## Rattus norvegicus Uvrag – UV radiation resistance associated

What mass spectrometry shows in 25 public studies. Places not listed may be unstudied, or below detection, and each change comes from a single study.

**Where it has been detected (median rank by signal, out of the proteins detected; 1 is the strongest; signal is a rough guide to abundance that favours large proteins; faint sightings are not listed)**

kidney  #2800 of 7600 (2 studies, 1500 to 4200)
frontal cortex  #2500 of 5800 (2 studies, 1600 to 3400)
glomerulus  #3100 of 6200 (1 study)
INS-1E cells  #4000 of 10000 (1 study)
hippocampus  #3300 of 6800 (4 studies, 3100 to 3700)
NR8383 cells  #3400 of 6000 (1 study)
lung  #3900 of 7600 (2 studies, 3000 to 4700)
cultured neuronal cells  #3800 of 6300 (1 study)
kidney tubules  #3800 of 5900 (1 study)
cerebellum molecular layer  #3600 of 5100 (1 study)
neurointermediate lobe of pituitary  #4400 of 7400 (2 studies, 4300 to 4400)
spinal cord  #4100 of 6700 (2 studies, 3900 to 4400)
bone marrow mesenchymal stromal cells  #4900 of 7300 (1 study)
primitive heart tube  #5000 of 7100 (1 study)

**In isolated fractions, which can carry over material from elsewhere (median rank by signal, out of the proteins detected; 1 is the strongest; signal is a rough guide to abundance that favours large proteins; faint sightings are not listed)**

brain, synaptic vesicles  #550 of 3200 (1 study)
frontal cortex, synaptosomes  #1700 of 6700 (1 study)

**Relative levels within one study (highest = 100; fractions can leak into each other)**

fractions of INS-1E cells: cytoplasm 100, whole 54, membranes 35, nucleus 23

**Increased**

membrane-enriched fraction of rat L6 myoblast cell line differentiated into myotubes | 3 days of differentiation vs undifferentiated myoblasts | 1.5-fold (n=3)
membrane-enriched fraction of rat L6 myoblast cell line differentiated into myotubes | 7-day myotubes vs undifferentiated myoblasts | 1.8-fold (n=3)

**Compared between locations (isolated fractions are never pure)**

Rattus norvegicus INS-1E cells | membrane fraction vs total lysate | 1.9-fold lower (n=3)
Rattus norvegicus INS-1E cells | nucleus vs total lysate | 2.5-fold lower (n=3)

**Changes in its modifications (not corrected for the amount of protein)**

S492 phosphorylation (D3ZKE1): differentiated rat L6 myotubes | DNP vs untreated | 5-fold lower (n=4)
S492 phosphorylation (D3ZKE1): differentiated rat L6 myotubes | aripiprazole vs untreated | 2.9-fold lower (n=4)
S492 phosphorylation (D3ZKE1): differentiated rat L6 myotubes | hyperosmotic stress vs untreated | 2.3-fold higher (n=3)
S497 phosphorylation (D3ZKE1): differentiated rat L6 myotubes | DNP vs untreated | 4.8-fold lower (n=4)
S497 phosphorylation (D3ZKE1): differentiated rat L6 myotubes | aripiprazole vs untreated | 2.5-fold lower (n=4)
S497 phosphorylation (D3ZKE1): differentiated rat L6 myotubes | hyperosmotic stress vs untreated | 2-fold higher (n=3)
S553 phosphorylation (D3ZKE1): differentiated rat L6 myotubes | DNP vs untreated | 2.6-fold lower (n=4)
T517 phosphorylation (D3ZKE1): rat cardiac cells in an in vitro model of myocardial hypertrophy and fibrosis | myocardial hypertrophy and fibrosis model vs control | 2.1-fold higher (n=3)